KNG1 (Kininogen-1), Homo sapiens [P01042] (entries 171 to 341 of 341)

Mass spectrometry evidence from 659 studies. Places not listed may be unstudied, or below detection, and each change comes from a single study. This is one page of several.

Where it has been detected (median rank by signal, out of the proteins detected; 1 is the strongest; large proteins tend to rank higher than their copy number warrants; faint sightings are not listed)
- blood platelets  no. 1000 of 2600 (4 studies, 620 to 1100)
- Burkitt lymphoma tumor  no. 1400 of 4900 (1 study)
- amnion  no. 960 of 2100 (1 study)
- temporal artery  no. 1400 of 4200 (1 study)
- meningioma  no. 860 of 1600 (2 studies, 470 to 1300)
- gingiva  no. 820 of 1400 (1 study)
- high-grade glioma  no. 1300 of 3500 (2 studies, 1000 to 1500)
- gastric tumor tissue immune cells  no. 880 of 1600 (1 study)
- soleus muscle  no. 1500 of 4700 (2 studies, 630 to 2300)
- myocardium  no. 1200 of 2800 (1 study)
- occipital artery  no. 1500 of 4200 (1 study)
- epithelium overlying fibroblastic foci  no. 1200 of 2500 (1 study)
- testis  no. 1100 of 2000 (1 study)
- proximal colon  no. 940 of 1600 (1 study)
- type 1 skeletal muscle fibers  no. 1100 of 1900 (1 study)
- liver spheroids  no. 1900 of 5900 (1 study)
- distal colon  no. 970 of 1600 (1 study)
- primary hepatocytes  no. 1800 of 5400 (2 studies, 1500 to 2100)
- frontal lobe  no. 1400 of 3000 (1 study)
- memory T cells  no. 1900 of 5500 (1 study)
- brain  no. 1900 of 5700 (2 studies, 1700 to 2100)
- pancreas  no. 1500 of 3600 (6 studies, 780 to 4200)
- type 2 skeletal muscle fibers  no. 1200 of 1900 (1 study)
- hepatocytes  no. 1700 of 3500 (7 studies, 810 to 1900)
- ascending colon  no. 1300 of 2300 (1 study)
- dorsolateral prefrontal cortex  no. 1500 of 2800 (1 study)
- colorectal adenoma  no. 2100 of 5200 (2 studies, 1700 to 2400)
- white matter  no. 2400 of 6900 (1 study)
- pancreatic islets  no. 2100 of 5200 (2 studies, 970 to 3300)
- exocrine pancreas parenchyma  no. 1500 of 2500 (1 study)
- exocrine pancreas  no. 2500 of 6700 (1 study)
- kidney tubules  no. 2100 of 5000 (1 study)
- jejunal mucosa  no. 2400 of 6400 (1 study)
- motor cortex  no. 1700 of 3000 (1 study)
- honeycomb cyst airway  no. 1900 of 3500 (1 study)
- placental villi  no. 1900 of 3200 (1 study)
- placental villi (Homo sapiens with Zika virus)  no. 1900 of 3200 (1 study)
- rectal cancer  no. 2100 of 4000 (1 study)
- cerebral cortex  no. 2500 of 5600 (3 studies, 1600 to 2800)
- neutrophils  no. 2300 of 5000 (1 study)
- esophageal epithelium  no. 1700 of 2500 (1 study)
- iris  no. 1800 of 2800 (1 study)
- hippocampus  no. 2300 of 4100 (2 studies, 1900 to 2600)
- olfactory bulb  no. 2100 of 3300 (1 study)
- brainstem  no. 2400 of 4000 (1 study)
- frontal cortex  no. 2800 of 5500 (2 studies, 2800 to 2900)
- endometrium  no. 2400 of 4000 (1 study)
- cerebellum  no. 2300 of 3500 (2 studies, 2100 to 2500)
- prefrontal cortex  no. 3700 of 8500 (1 study)
- substantia nigra  no. 3000 of 5000 (2 studies, 2800 to 3300)
- jejunal enteroids  no. 4000 of 6700 (1 study)
- Merkel cell carcinoma xenograft tumor (Homo sapiens with Mus musculus)  no. 5600 of 11000 (1 study)

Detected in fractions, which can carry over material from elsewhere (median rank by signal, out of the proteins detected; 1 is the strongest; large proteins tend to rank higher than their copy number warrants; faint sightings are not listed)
- blood plasma, perchloric acid-soluble fraction  no. 17 of 660 (1 study)
- synovial fluid, depleted of abundant proteins  no. 13 of 350 (1 study)
- blood plasma, depleted of abundant proteins  no. 15 of 440 (42 studies, middle half 13 to 20)
- blood serum, peptide fraction  no. 9 of 140 (1 study)
- blood plasma, depleted of abundant proteins (Homo sapiens with Salmonella enterica)  no. 15 of 350 (1 study)
- blood serum, pH 11 aqueous phase fraction  no. 11 of 180 (1 study)
- cerebrospinal fluid, bead-enriched fraction  no. 25 of 880 (1 study)
- blood, depleted of abundant proteins  no. 24 of 710 (1 study)
- blood serum, depleted of abundant proteins  no. 20 of 410 (20 studies, middle half 14 to 24)
- pericardial fluid, depleted of abundant proteins  no. 21 of 380 (1 study)
- blood plasma, bead-enriched proteins  no. 17 of 240 (1 study)
- urine, glycosaminoglycan glycopeptide enrichment  no. 5 of 21 (1 study)
- amniotic fluid, depleted of abundant proteins (Homo sapiens with Human cytomegalovirus)  no. 36 of 960 (1 study)
- blood serum, pH 7 aqueous phase fraction  no. 16 of 170 (1 study)
- ascites, depleted of abundant proteins  no. 28 of 420 (1 study)
- urine, extracellular vesicles  no. 48 of 1100 (11 studies, middle half 16 to 94)
- vitreous humor, depleted of abundant proteins  no. 22 of 210 (1 study)
- cerebrospinal fluid, extracellular vesicles  no. 43 of 680 (2 studies, 9 to 77)
- kidney machine perfusate, depleted of abundant proteins  no. 45 of 600 (1 study)
- bronchoalveolar lavage fluid, depleted of abundant proteins  no. 67 of 1200 (2 studies, 59 to 75)
- cerebrospinal fluid, depleted of abundant proteins  no. 54 of 730 (4 studies, 24 to 93)
- blood plasma, extracellular vesicles  no. 57 of 730 (17 studies, middle half 29 to 100)
- aqueous humor, depleted of abundant proteins  no. 49 of 530 (1 study)
- leukocyte- and platelet-rich fibrin, culture medium  no. 69 of 900 (1 study)
- ascites, extracellular vesicles  no. 100 of 1600 (2 studies, 16 to 190)
- platelets, secretome  no. 120 of 1900 (1 study)
- blood serum, extracellular vesicles  no. 66 of 580 (2 studies, 60 to 71)
- platelet-rich fibrin bioink secretome, secretome  no. 32 of 130 (1 study)
- urine, light chain extract  no. 36 of 160 (1 study)
- blood serum, pH 11 detergent phase fraction  no. 37 of 160 (1 study)
- blood serum, extracellular vesicles (Homo sapiens with Mycobacterium tuberculosis)  no. 59 of 390 (1 study)
- blood serum, pH 3 aqueous phase fraction  no. 35 of 130 (1 study)
- blood plasma, extracellular vesicles (Homo sapiens with Leishmania infantum)  no. 55 of 300 (1 study)
- hemodialysis filter membrane eluate, eluate  no. 100 of 1000 (1 study)
- ascites, soluble fraction  no. 68 of 380 (1 study)
- wound fluid, peptide fraction (<30 kDa filtrate)  no. 100 of 840 (1 study)
- aorta, anion exchange early peak  no. 130 of 1200 (1 study)
- aortic valve, core matrisome extract  no. 100 of 740 (1 study)
- skin, cellular extract  no. 140 of 1500 (1 study)
- blood serum, pH 7 detergent phase fraction  no. 50 of 170 (1 study)
- neutrophils, neutrophil extracellular traps  no. 49 of 160 (1 study)
- liver, microsomes  no. 340 of 3800 (1 study)
- aorta, whole extract  no. 220 of 1200 (1 study)
- placenta, culture medium  no. 140 of 490 (1 study)
- primary hepatocytes, culture medium  no. 190 of 870 (1 study)
- amniotic fluid, extracellular vesicles  no. 400 of 3400 (3 studies, 290 to 570)
- lung, soluble fraction  no. 400 of 2300 (1 study)
- placenta, extracellular matrix  no. 290 of 1100 (1 study)
- breast adipose tissue, extracellular vesicles  no. 460 of 2300 (1 study)
- hippocampus, RIPA buffer extract  no. 710 of 4200 (1 study)
- aorta, anion exchange late peak  no. 470 of 1700 (1 study)
- hippocampus, lysis buffer extract  no. 830 of 4300 (1 study)
- liver, low-speed pellet  no. 1100 of 3600 (1 study)

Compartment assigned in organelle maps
- nucleus (UniProt gives secreted and extracellular space)  NCI-H2009 cells

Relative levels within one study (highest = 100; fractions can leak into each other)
- hepatocytes 100, Kupffer cells 7
- skull 100, vertebra 29, pelvis 25
- white adipose tissue 100, stromal vascular fraction 16
- fractions of blood plasma: depleted of abundant proteins 100, extracellular vesicles 40, whole 38
- gastric tumor stroma 100, gastric tumor tissue immune cells 32, gastric tumor tissue 26
- fractions of aorta: anion exchange early peak 100, whole extract 36, anion exchange late peak 8
- fractions of aorta: whole extract 100, anion exchange late peak 21, heparin cation exchange peak 19

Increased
- severe calcific aortic stenosis vs non-stenotic controls, in aortic valve tissue from human patients: 1.5x (n=9)
- subarachnoid hemorrhage vs control, in cerebrospinal fluid from human patients: 2.2x (n=4)
- normal human serum vs heat-inactivated human serum, in purified Chlamydia trachomatis L2 elementary bodies after incubation with human serum: quantified only in normal serum (n=3)
- Barrett's esophagus vs normal esophagus, in esophageal biopsies from humans: 2.9x (n=5)
- non-peripartum cardiomyopathy vs healthy donors, in left ventricular myocardium of adult women: 1.6x (n=4)
- Crohn's disease vs healthy control, in intestinal biopsies (ileum or colon) from newly diagnosed, treatment-naive patients and healthy controls: 1.8x (n=67)
- lymphocyte-rich hepatocellular carcinoma vs adjacent normal tissue, in formalin-fixed paraffin-embedded liver tissue from patients with hepatocellular carcinoma: 1.7x (n=13)
- acinar cell carcinoma vs normal, in formalin-fixed paraffin-embedded pancreas tissue from people: 2.5x (n=9)
- pancreatoblastoma vs normal, in formalin-fixed paraffin-embedded pancreas tissue from people: 2.4x (n=9)
- pancreatic ductal adenocarcinoma vs normal, in formalin-fixed paraffin-embedded pancreas tissue from people: 3.9x (n=9)
- HFrEF with right ventricular dysfunction vs non-failing donor hearts, in right ventricular myocardium of human hearts: 1.6x (n=10)
- primary ciliary dyskinesia vs cystic fibrosis before therapy, in sputum of adults and adolescents: 2.4x (n=29)
- early-onset Alzheimer's disease vs age-matched cognitively unimpaired younger controls, in post-mortem middle temporal lobe grey matter from human donors: 1.5x (n=11)
- late-onset Alzheimer's disease vs age-matched cognitively unimpaired older controls, in post-mortem middle temporal lobe grey matter from human donors: 1.5x (n=31)
- reconditioning with whole blood vs decellularized, in tissue-engineered human veins: 6.2x (n=15)
- osteoblastic vs osteolytic prostate cancer bone metastasis, in decalcified lumbar vertebral cancellous bone from human cadavers: 2x (n=14)
- proliferative diabetic retinopathy vs idiopathic epiretinal membrane, in vitreous humor of patients undergoing vitrectomy, depleted of abundant proteins: 1.7x (n=4)

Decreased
- adrenocortical tumour vs normal adrenal tissue, in adrenal gland tissue from children: 1.7x (n=32)
- 7 days storage vs immediate processing, citrate tube, in large extracellular vesicles isolated from blood plasma of healthy adults: 4.9x (n=3)
- severe vs mild COVID-19, in extracellular vesicles isolated from human blood plasma: 4.4x (n=8)
- 1% blood spike-in vs no blood, in cerebrospinal fluid from human donors: 1.5x (n=4)
- primary colorectal carcinoma vs normal adjacent mucosa, in colon tissue of patients with metastatic colorectal cancer: 2.8x (n=4)
- colorectal cancer tumor vs adjacent normal tissue, in colon tissue from colorectal cancer patients: 1.7x (n=45)
- colorectal adenocarcinoma vs matched benign colonic mucosa, in colorectal adenocarcinoma tissue of colorectal cancer patients vs colonic mucosa of colorectal cancer patients: 1.7x (n=15)
- serum-free substitute vs fetal bovine serum at seeding, 1 week culture, in 3D spheroids of primary human hepatocytes: 1.8x (n=4)
- serum-free substitute vs fetal bovine serum at seeding, 2 weeks culture, in 3D spheroids of primary human hepatocytes: 5.1x (n=4)
- serum-free substitute vs fetal bovine serum at seeding, 3 weeks culture, in 3D spheroids of primary human hepatocytes: 4.9x (n=4)
- severe alcohol-related hepatitis vs healthy liver, in RIPA-soluble protein fraction of human liver tissue: 1.7x (n=11)
- alcohol-related cirrhosis vs healthy liver, in RIPA-soluble protein fraction of human liver tissue: 1.6x (n=11)
- severe alcohol-related hepatitis vs healthy liver, in RIPA-insoluble protein fraction of human liver tissue: 3.2x (n=11)
- recurrence vs non-recurrence of hepatocellular carcinoma, in distant normal liver tissue (>5 cm from tumour edge) of hepatocellular carcinoma patients: 1.9x (n=3)
- lung adenocarcinoma vs matched adjacent normal lung, in surgically resected lung tissue from lung adenocarcinoma patients: 2.4x (n=22)
- lung tumor vs normal tumor-adjacent tissue, in lung tissue of non-small cell lung cancer patients: 1.7x (n=25)
- formalin-fixed paraffin-embedded vs fresh frozen preservation, in WHO grade I meningioma tumour tissue from patients: 1.9x (n=8)
- psoriatic lesional skin vs healthy skin, in skin biopsies of human volunteers and psoriasis patients: 2.4x (n=5)
- abrocitinib 4 weeks vs before treatment, lesional skin, in skin tape strips from adults with moderate-to-severe atopic dermatitis, abrocitinib arm: 3.2x (n=11)
- stage T1 grade 2-3 vs stage Ta grade 1 tumours, in urothelial bladder cancer tissue from patients: 3.6x (n=6)

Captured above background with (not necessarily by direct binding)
- UV photo-crosslinked vs non-crosslinked, in human serum proteins bound to EndoTAG-1 liposomes: 7.5x (n=6, technical repeats)
- C5a peptidase pull-down vs GFP alone, in Strep-Tactin pull-downs from pooled human saliva: 14x (n=3, technical repeats)

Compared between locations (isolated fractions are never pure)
- anion exchange late peak vs protein extract, in guanidine-HCl extracts of thoracic aortic aneurysm tissue from patients: 4.1x lower (n=3)
- anion exchange early peak vs protein extract, in guanidine-HCl extracts of thoracic aortic aneurysm tissue from patients: 3.1x higher (n=3)
- anion exchange late peak vs early peak, in guanidine-HCl extracts of thoracic aortic aneurysm tissue from patients: 11x lower (n=3)
- heparin cation exchange peak vs protein extract, in guanidine-HCl extracts of thoracic aortic aneurysm tissue from patients: 5.5x lower (n=4)
- EV-rich SEC fraction vs bulk protein SEC fraction, in Homo sapiens ascites: 4.5x lower (n=12)
- polymeric IgA1 fraction vs monomeric IgA1 fraction, in Homo sapiens blood serum: 15x lower (n=9)
- fibroblastic foci vs IPF alveoli, in laser-capture microdissected formalin-fixed lung tissue from humans: 2.2x higher (n=12)
- tumor cell regions vs cancer-associated fibroblast regions, in Homo sapiens: 3.7x lower (n=3)
- hepatic stellate cells vs hepatocytes, in Homo sapiens: quantified only in Hepatocytes (n=3)
- liver sinusoidal endothelial cells vs hepatocytes, in Homo sapiens: quantified only in Hepatocytes (n=3)
- stroma vs tumor epithelium, in Homo sapiens: 7.5x higher (n=15)
- red blood cells vs dermal interstitial fluid, in Homo sapiens: 320x lower (n=5)
- skull vs pelvis, in Homo sapiens: 3.1x higher (n=15)
- skull vs vertebra, in Homo sapiens: 2.6x higher (n=15)
- subacromial bursa vs supraspinatus tendon, in Homo sapiens: 2.7x lower (n=7)
- whole adipose tissue vs stromal vascular fraction, in Homo sapiens: 5.4x higher (n=7)

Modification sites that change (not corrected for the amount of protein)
- S275 phosphorylation (P01042): CRP-XL (10 µg/ml, 5 min) vs resting, in washed blood platelets from healthy adult volunteers: 1.4x lower (n=5)
- S332 phosphorylation (P01042): CRP-XL (10 µg/ml, 5 min) vs resting, in washed blood platelets from healthy adult volunteers: 3.9x lower (n=5)
- S332 phosphorylation (P01042): advanced heart failure vs non-failing control, in left ventricle myocardium of adult humans: 1.7x higher (n=8)